**synaptic vesicle membrane protein VAT-1 homolog (XP_005657006) in Sus scrofa**

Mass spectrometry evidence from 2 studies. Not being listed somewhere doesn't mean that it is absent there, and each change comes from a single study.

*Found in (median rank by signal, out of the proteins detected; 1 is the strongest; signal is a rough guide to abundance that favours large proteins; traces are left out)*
  adenohypophysis | no. 72 of 2600 (1 study)
  liver | no. 520 of 1500 (1 study)

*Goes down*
  GHR knockout vs wild type — adenohypophysis of 6-month-old pigs — 1.7-fold (n=4)